Pseudomonas phage phiKZ Q8SD72 – PHIKZ090

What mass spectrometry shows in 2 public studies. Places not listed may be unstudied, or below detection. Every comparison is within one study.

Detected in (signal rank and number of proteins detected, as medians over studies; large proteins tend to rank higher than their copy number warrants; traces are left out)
cultured cells (Pseudomonas aeruginosa with Pseudomonas phage phiKZ); #620 of 3000 (2 studies, 270 to 980)
cultured cells; #1900 of 3300 (1 study)

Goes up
phiKZ infection (5 min) vs uninfected, without Juk — Pseudomonas aeruginosa cells grown in culture — 4.5× (n=3)